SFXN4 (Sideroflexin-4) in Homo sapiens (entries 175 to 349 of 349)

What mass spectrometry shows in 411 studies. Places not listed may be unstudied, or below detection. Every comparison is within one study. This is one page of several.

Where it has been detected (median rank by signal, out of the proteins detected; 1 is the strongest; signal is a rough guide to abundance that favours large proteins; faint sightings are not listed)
  peripheral blood leukemia cells — rank 3700 of 5600 (3 studies, 3300 to 3800)
  embryonic stem cells — rank 4500 of 8300 (2 studies, 3800 to 5100)
  Calu-3 cells — rank 4300 of 7400 (1 study)
  PL-21 cells — rank 3800 of 5700 (1 study)
  ML-2 cells — rank 3800 of 5800 (1 study)
  Mono-Mac-6 cells — rank 3900 of 6000 (1 study)
  A-498 cells — rank 4300 of 7400 (1 study)
  KYSE-270 cells — rank 4600 of 8300 (1 study)
  cerebral cortex — rank 3900 of 6100 (2 studies, 3700 to 4200)
  THP-1 macrophages (Homo sapiens with Vaccinia virus) — rank 4300 of 7200 (1 study)
  THP-1 macrophages — rank 3800 of 5600 (3 studies, 2800 to 4600)
  SET-2 cells — rank 3900 of 5900 (1 study)
  A549-ACE2 cells (Homo sapiens with Severe acute respiratory syndrome-related coronavirus) — rank 3800 of 5700 (1 study)
  MFM223 and MDA-MB-231 cells — rank 4200 of 6900 (1 study)
  U1 cells (Homo sapiens with Human immunodeficiency virus 1) — rank 4100 of 6400 (1 study)
  K562 cells — rank 4200 of 6900 (12 studies, middle half 3600 to 4800)
  H460 cells — rank 4100 of 6500 (1 study)
  DU145 cells — rank 4000 of 6000 (1 study)
  LS1034 cells — rank 4600 of 7900 (1 study)
  SK-MEL-147 cells — rank 4600 of 8000 (1 study)
  liver sinusoidal endothelial cells — rank 4300 of 6800 (1 study)
  HCT116 cells — rank 4200 of 6700 (15 studies, middle half 3300 to 4400)
  gastric cancer cell lines — rank 4500 of 7500 (1 study)
  TT cells — rank 4600 of 8100 (1 study)
  HaCaT cells — rank 4900 of 9000 (2 studies)
  HPAC cells — rank 4100 of 6100 (1 study)
  BLM cells — rank 4600 of 7700 (1 study)
  RS4;11 cells — rank 4000 of 5800 (1 study)
  HMy2.C1R cells — rank 4600 of 7700 (1 study)
  LS174T cells — rank 4100 of 6000 (1 study)
  liver metastasis — rank 4400 of 7000 (1 study)
  Merkel cell carcinoma xenograft tumor (Homo sapiens with Mus musculus) — rank 5500 of 11000 (1 study)
  CD8+ CAR-T cells — rank 4200 of 6400 (1 study)
  U-937 cells — rank 4200 of 6100 (4 studies, 2100 to 4900)
  SH-SY5Y cells — rank 5200 of 9400 (4 studies, 4800 to 5400)
  hippocampal graft (Homo sapiens with Mus musculus) — rank 4700 of 7600 (1 study)
  induced pluripotent stem cells — rank 4800 of 8000 (2 studies, 4300 to 5300)
  Calu-3 cells (Homo sapiens with Severe acute respiratory syndrome coronavirus 2) — rank 4600 of 7400 (1 study)
  D283 Med cells — rank 5300 of 9600 (1 study)
  ovarian tumor — rank 4900 of 8100 (2 studies, 4300 to 5500)
  cultured adipocytes — rank 4200 of 6000 (1 study)
  iPSC-derived neurons — rank 4700 of 7600 (2 studies, 4600 to 4800)
  SK-MEL-2 cells — rank 4400 of 6600 (1 study)
  TEX cells — rank 4500 of 6800 (1 study)
  thoracic aorta — rank 4500 of 6800 (1 study)
  MEG-01 cells — rank 4700 of 7300 (2 studies, 4500 to 4900)
  white matter — rank 4600 of 6900 (1 study)
  mesenchymal stem cells — rank 4600 of 6800 (1 study)
  H441 cells — rank 4900 of 7700 (2 studies, 4400 to 5400)
  T-ALL cells — rank 4900 of 7500 (1 study)
  prefrontal cortex — rank 5200 of 8500 (1 study)
  pancreatic tumor — rank 5000 of 7600 (1 study)
  iPSC-derived macrophages — rank 5400 of 9100 (1 study)
  pancreatic islets — rank 4700 of 6900 (1 study)
  T47D cells — rank 4700 of 6900 (1 study)
  MEL202 R625G-DEG cells — rank 5100 of 7900 (1 study)
  GSC456 glioblastoma stem cells — rank 4800 of 7000 (1 study)
  NCI-H1568 cells — rank 4800 of 7200 (1 study)
  medulloblastoma — rank 4900 of 7200 (1 study)
  giant cell tumor of bone cells — rank 4800 of 7000 (1 study)
  PC-3 cells — rank 5300 of 8300 (2 studies, 4600 to 5900)
  colorectal tumor — rank 5800 of 10000 (1 study)
  Flp-In T-REx 293 cells — rank 5300 of 8300 (1 study)
  COR-L24 cells — rank 5400 of 8500 (1 study)
  SU.86.86 cells — rank 5300 of 7900 (1 study)
  lung — rank 6200 of 9800 (2 studies, 4900 to 7500)
  kidney tubular epithelial cells — rank 6100 of 9200 (1 study)
  SK-MEL-28 cells — rank 6700 of 11000 (1 study)

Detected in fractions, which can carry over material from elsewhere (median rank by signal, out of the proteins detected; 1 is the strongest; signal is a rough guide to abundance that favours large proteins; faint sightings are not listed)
  HCT116 cells, mitochondria — rank 440 of 2700 (1 study)
  HEK293 cells, mitochondria — rank 760 of 6900 (3 studies, 530 to 1000)
  HAP1 cells, mitochondria — rank 610 of 2700 (1 study)
  HEK293 cells, polysome fractions 9-10 — rank 640 of 2900 (1 study)
  HEK293T cells, mitochondria — rank 660 of 2800 (3 studies, 640 to 710)
  cerebral cortex, sarkosyl-insoluble fraction — rank 540 of 1800 (1 study)
  MOLM-13 cells, mitochondria — rank 630 of 2100 (1 study)
  IMR-5 cells, plasma membrane — rank 1100 of 4500 (1 study)

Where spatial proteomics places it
  mitochondrion — NCI-H1568 cells, NCI-H1975 cells, NCI-H2009 cells, NCI-H727 cells, Flp-In 293 cells, U2OS cells, liver, HEK293 cells, SGBS adipocytes, iNeurons, A549 cells
  mitochondrial membrane — HCC827 cells, MCF7 cells, NCI-H322 cells, U251 cells

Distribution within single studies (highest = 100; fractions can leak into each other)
  CAL-51 cells 100, SUM149PT cells 86, MCF7 cells 77, MDA-MB-157 cells 74, down to BT-20 cells 43
  hepatocytes 100, Kupffer cells 20, hepatic stellate cells 16, liver sinusoidal endothelial cells 9
  HL-60 cells 100, KG-1 cells 86, Kasumi-1 cells 84, NB4 cells 77, down to OCI-AML2 cells 26
  HEK293T cells 100, CAL-33 cells 39, Jurkat cells 32, SK-N-AS cells 31
  Jurkat cells 100, K562 cells 83, MCF7 cells 75, SK-MEL-2 cells 64, down to LPS141 cells 20
  astrocytes 100, GIN28 cells 80, GIN31 cells 56, GIN8 cells 42
  fractions of MDA-MB-231 cells: blebbisomes 100, motile vesicles 85, large extracellular vesicles 25, small extracellular vesicles 5

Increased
  primary B cells isolated from human peripheral blood and cultured | EBV infection (4 days) vs uninfected | 1.3× (n=3)
  primary B cells isolated from human peripheral blood and cultured | EBV infection (14 days) vs uninfected | 1.5× (n=3)
  primary B cells isolated from human peripheral blood and cultured | EBV infection (28 days) vs uninfected | 1.8× (n=3)
  colorectal cancer patient-derived organoid cells expanded in culture | interferon gamma (600 ng/ml, 48 h) vs DMSO vehicle control | 2.3× (n=3)
  laser-microdissected epithelial cells from human fallopian tube lesions and high-grade serous carcinoma | STIL vs FOXJ1-negative epithelium | 2× (n=8)
  laser-microdissected epithelial cells from human fallopian tube lesions and high-grade serous carcinoma | invasive carcinoma vs FOXJ1-negative epithelium | 1.7× (n=6)
  human HEK293 wild-type cells | hypoxia (1% O2, 1 week) vs normoxia (21% O2) | 1.7× (n=3)
  proliferative early-passage human IMR90 lung fibroblasts | serum starvation (0.01% FBS, 1 day) vs complete medium | 1.5× (n=3)
  induced hepatocytes differentiated from human iPSCs in culture vs human induced pluripotent stem cells | induced hepatocytes vs iPSCs, both control | 2.4× (n=5)
  human iPSC-derived cells carrying doxycycline-inducible NGN2, cultured feeder-free | day 14 of neuronal induction vs undifferentiated iPSCs | 1.7× (n=3)
  human iPSC-derived cardiomyocytes | day 60 vs day 5 of maturation, cTnC D65A mutant | 4.5× (n=3)
  human Ff-I01 iPSCs differentiated into hepatocyte-like cells in 2D culture | day 7 of differentiation vs day 0 iPSCs | 1.4× (n=3)
  human Ff-I01 iPSCs differentiated into hepatocyte-like cells in 2D culture | day 11 of differentiation vs day 0 iPSCs | 1.9× (n=3)
  human Ff-I01 iPSCs differentiated into hepatocyte-like cells in 2D culture | day 13 of differentiation vs day 0 iPSCs | 2.7× (n=3)
  human Ff-I01 iPSCs differentiated into hepatocyte-like cells in 2D culture | day 17 of differentiation vs day 0 iPSCs | 5.2× (n=2)
  human Ff-I01 iPSCs differentiated into hepatocyte-like cells in 2D culture | day 21 of differentiation vs day 0 iPSCs | 4.5× (n=3)
  fresh-frozen tumour tissue from patients with liver or bile duct cancers | hepatocellular carcinoma vs intrahepatic cholangiocarcinoma on normal liver | 16× (n=6)
  human LNCaP cells | compound T (48 h) vs DMSO | 1.6× (n=3)
  human ReNcell neural stem cells differentiated into neurons | day 8 vs day 0 of neuronal induction, 3D culture | 1.4× (n=2)
  human ReNcell neural stem cells differentiated into neurons | day 18 vs day 0 of neuronal induction, 3D culture | 1.6× (n=2)
  human SH-SY5Y neuroblastoma cells | differentiation for 10 days vs undifferentiated, wild type | 1.6× (n=3)
  human THP-1 cells | Semliki Forest virus infection vs mock | 2.1× (n=4)
  PMA-differentiated human THP-1 macrophages | MVA infection (12 h) vs mock-infected (12 h) | 1.5× (n=2)
  PMA-differentiated human THP-1 macrophages | MVA infection with cytosine arabinoside (12 h) vs mock-infected (12 h) | 1.4× (n=2)
  PMA-differentiated human THP-1 macrophages vs human THP-1 cells | PMA-differentiated M0 macrophages vs undifferentiated THP-1 monocytes | 2.3× (n=3)
  human UM-Chor1 chordoma cells expressing Cas9 | TBXT-inhibiting DARPin D4 vs control DARPin E3_5, both with non-targeting sgRNA | 2× (n=3)
  human VL-17A cells (HepG2 derivative overexpressing alcohol dehydrogenase and CYP2E1) | 100 mM ethanol for 48 h vs untreated | 1.6× (n=5)

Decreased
  human A673 Ewing sarcoma cells with doxycycline-inducible EWSR1-FLI1 shRNA | doxycycline-induced EWSR1-FLI1 knockdown vs untreated | 1.8× (n=3)
  surgically resected breast tissue from patients with triple-negative breast cancer | triple-negative breast tumor vs matched adjacent non-tumor tissue | 1.7× (n=9)
  human HCC827 lung adenocarcinoma cells | gefitinib-resistant HCC827/GR vs parental HCC827 | 13× (n=3)
  human HEK293 cells grown on galactose medium | HA-tagged Orf9b expression vs mock, in wild-type cells | 1.7× (n=4)
  immature hepatocytes (day 16 of differentiation) derived from human embryonic stem cells | HNF4A DNA-binding domain deletion vs wild type, at day 16 | quantified only in Day 16 WT (n=4)
  human HT-29 colorectal adenocarcinoma cells | 25 µM mitragynine (24 h) vs DMSO vehicle | 1.8× (n=5)
  human HT-29 colorectal adenocarcinoma cells | 50 µM mitragynine (24 h) vs DMSO vehicle | 1.5× (n=5)
  human induced pluripotent stem cells 201B7 vs human dermal fibroblasts HDF1388 in culture | iPSC 201B7 vs parental dermal fibroblasts | 1.7× (n=3)
  human K029A melanoma cells | chronic BRAF-inhibitor resistant vs parental, both DMSO-treated | 1.4× (n=3)
  human MCF7 breast cancer cells | long-term estrogen-deprived (LTED) vs parental, both serum-starved and unstimulated | 1.6× (n=3)
  human MCF7 breast cancer cells | long-term estrogen-deprived (LTED) cells in their own estrogen-free medium vs parental cells in normal medium | 1.7× (n=3)
  human MCF7 breast cancer cells | long-term estrogen deprivation vs parental regular medium | 1.6× (n=3)
  mitochondria isolated from COX4I1-knockout human MOLM-13 leukemia cells | wild-type COX4I1 cDNA vs empty vector | 1.4× (n=3)
  human PC3 prostate cancer cells vs human RWPE-1 benign prostate epithelial cells | PC3 prostate cancer cells vs benign RWPE-1 cells, both in MEM | 2.6× (n=3)
  human RD-ES Ewing sarcoma cells with doxycycline-inducible EWSR1-FLI1 shRNA | doxycycline-induced EWSR1-FLI1 knockdown vs untreated | 2.8× (n=3)
  human RPE1 cells arrested in G1 with palbociclib | palbociclib alone (enlarged) vs palbociclib plus Torin1 for 6 days | 1.8× (n=3)

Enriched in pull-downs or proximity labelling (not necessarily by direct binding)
  anti-p62 immunoprecipitates from human A549 cells vs IgG control immunoprecipitates from human A549 cells | p62 pull-down vs IgG control, untreated cells | 3.5× (n=4)
  anti-FLAG pull-downs from human BT-12 atypical teratoid rhabdoid tumor cells | 3xFLAG-AMBRA1 pull-down vs 3xFLAG alone | 7.6× (n=5)
  anti-FLAG pull-downs from human BT-12 atypical teratoid rhabdoid tumor cells | 3xFLAG-AMBRA1 pull-down vs 3xFLAG alone, both with pevonedistat | 4.3× (n=5)
  anti-FLAG pull-downs from human BT-16 atypical teratoid rhabdoid tumor cells | 3xFLAG-AMBRA1 pull-down vs 3xFLAG alone, both with pevonedistat | 3× (n=5)
  StcE E447D mucin pull-downs from human Capan-2 pancreatic cancer cell lysate vs human Capan-2 pancreatic cancer cell lysate | StcE E447D pull-down vs unenriched lysate | 58× (n=3)
  anti-FLAG pull-downs from human CHLA-266 atypical teratoid rhabdoid tumor cells | 3xFLAG-AMBRA1 pull-down vs 3xFLAG alone, both with pevonedistat | 4.6× (n=5)
  anti-FLAG pull-downs from human cells expressing FLAG-tagged constructs | RP11-433J24.5 microprotein pull-down vs FLAG control | quantified only in RP11-433J24.5 bait (n=3)
  anti-FLAG pull-downs from human cultured cells | TMEM126A-Flag pull-down vs wild-type control, digitonin | quantified only in TMEM126A-Flag Dig (n=3)
  anti-FLAG pull-downs from human HaCaT keratinocytes expressing FLAG-tagged dengue virus envelope protein | wild-type envelope pull-down vs control pull-down | 4.3× (n=3)
  anti-FLAG pull-downs from human HaCaT keratinocytes expressing FLAG-tagged dengue virus envelope protein | E273T envelope pull-down vs control pull-down | 5.8× (n=3)
  Sec61b pull-downs from human HEK293 cells | wild-type Sec61b pull-down vs control pull-down | quantified only in Sec61b WT (n=2)
  Sec61b pull-downs from human HEK293 cells | wild-type Sec61b pull-down with ER stress-inducing drug vs control pull-down | quantified only in Sec61b WT + drug (n=2)
  GFP-Trap pull-downs from human HEK-293 T-REx Flp-In cells | GFP-METTL9 pull-down vs GFP alone | quantified only in GFP-METTL9 (n=3)
  anti-HA immunoprecipitates from human HEK293 cells stably expressing GFP or HA-tagged mouse iRhom2 | wild-type iRhom2-3xHA pull-down vs GFP control | 3.4× (n=3)
  anti-FLAG pull-downs from human HEK293 cells | FLAG-SFXN4 pull-down vs control pull-down | 140000× (n=3)
  anti-FLAG pull-downs from human HEK293 cells | COX4-FLAG pull-down vs untagged control | 3× (n=3)
  streptavidin pull-downs of biotinylated proteins from human HEK293 Flp-In T-REx cells | BioID2-RPA3 pull-down vs parental cells without bait, untreated | quantified only in RPA3 untreated (n=3)
  anti-FLAG pull-downs from human Flp-In T-REx HEK-293 cells expressing BirA-FLAG-GATAD1 | wild-type GATAD1 pull-down vs non-induced control | 2.5× (n=3)
  anti-GFP pull-downs from human HEK293 cells infected with ASFV | GFP-MGF360-21R pull-down vs GFP alone | quantified only in MGF360-21R (n=3)
  anti-GFP pull-downs from human HEK293-derived cells | TTC33-EGFP pull-down vs non-tagged control | quantified only in TTC33-EGFP (n=3)
  anti-FLAG pull-downs of mitochondria from human HEK293 Flp-In T-REx cells | FLAG-TOM20 pull-down vs control pull-down | 4.4× (n=4)
  Halo-tag affinity purifications from transiently transfected human 293T cells | Halo-SAP25 del110-119 pull-down vs Halo alone | quantified only in SAP25 del110-119 (n=3)
  Halo-tag affinity purifications from transiently transfected human 293T cells | Halo-SAP25 del21-40 pull-down vs Halo alone | quantified only in SAP25 del21-40 (n=3)
  anti-GFP BiCAP pull-downs from human HEK293T cells co-expressing V1 and V2 constructs | FAM134B BiCAP pull-down vs control vector pull-down | 2.2× (n=3)
  anti-GFP BiCAP pull-downs from human HEK293T cells co-expressing V1 and V2 constructs | FAM134B BiCAP pull-down vs control vector pull-down, both with Torin 1 | 3.6× (n=3)
  anti-Flag pull-downs from human HEK293T cells | Flag-p62 pull-down vs empty vector pull-down | quantified only in Flag-p62 (n=3)
  anti-FLAG pull-downs from mitochondria of human HEK293T cells | TOMM22-FLAG pull-down vs empty vector pull-down | 2.3× (n=4)
  anti-FLAG pull-downs from mitochondria of human HEK293T cells | TOMM22-FLAG pull-down vs empty vector pull-down, both after tBu-PhoX crosslinking | 4.8× (n=5)
  anti-His pull-downs from human HEK293T Flp-In T-REx cells after DSP cross-linking and digitonin lysis | AFG3L2-His pull-down vs cells without His-tagged bait | 9.5× (n=4)
  anti-His pull-downs from human HEK293T Flp-In T-REx cells after DSP cross-linking and digitonin lysis | AFG3L2 E408Q-His pull-down vs cells without His-tagged bait | 7.1× (n=4)
  streptavidin pull-downs of biotinylated proteins from human HEK293 T-REx cells expressing miniTurboID-V5 | PRICKLE2 miniTurboID vs miniTurboID alone | 3.5× (n=5)
  anti-FLAG pull-downs from human Huh7 cells | ATG7(2) pull-down vs empty vector pull-down | quantified only in ATG7(2) bait (n=3)
  StcE E447D mucin pull-downs from human K562 leukemia cell lysate vs human K562 leukemia cell lysate | StcE E447D pull-down vs unenriched lysate | 16× (n=3)
  anti-Flag pull-downs from human SW620 colorectal cancer cells | SLAP-Flag pull-down vs control pull-down | 3.8× (n=3)
  anti-GFP nanobody pull-downs from nuclear extracts of human U2OS cells | YFP-PML pull-down vs wild-type control pull-down, both untreated | 3.2× (n=4)
  anti-GFP nanobody pull-downs from nuclear extracts of human U2OS cells | YFP-PML pull-down vs wild-type control pull-down, both treated with 1 uM arsenic for 2 h | 3.1× (n=4)
  anti-GFP pull-downs from human U2OS cells | GFP-VPS4a pull-down vs GFP control pull-down | quantified only in VPS4a bait (n=3)
  APEX2 proximity-labelling streptavidin pull-downs from human U2OS Flp-In T-REx cells expressing mitochondria-anchored FRB-FIS1 | APEX2-ULK1-K46I vs APEX2 alone, both tethered to mitochondria | 3.1× (n=3)

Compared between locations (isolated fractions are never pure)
  Homo sapiens | primary adipocytes vs stromal vascular fraction | 1.7× higher (n=7)
  extracellular vesicles isolated by density gradient from postmortem brain tissue of individuals with Alzheimer's disease | density fraction 7 (mitochondria-enriched EVs) vs fraction 4 (endo-lysosomal-enriched EVs) | 3.3× higher (n=8)
  Homo sapiens CD4+ T cells | membrane/organelle fraction vs cytosol, resting cells | 1.9× higher (n=3)
  Homo sapiens | hepatic stellate cells vs hepatocytes | 5.9× lower (n=3)
  Homo sapiens | HepG2 cells vs PH5CH hepatocytes | 4.3× higher (n=3)
  Homo sapiens | hiPS cells vs HEK293 cells, both carrying inducible KRAB-dCas9 | 3.8× lower (n=3)
  Homo sapiens | liver sinusoidal endothelial cells vs hepatocytes | 11× lower (n=3)
  extracellular vesicles from human MDA-MB-231 breast cancer cells | MoVes vs small EVs | 19× higher (n=3)

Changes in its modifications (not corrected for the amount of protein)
  S2 phosphorylation (Q6P4A7): left ventricle myocardium of adult humans | advanced heart failure vs non-failing control | 1.5× lower (n=8)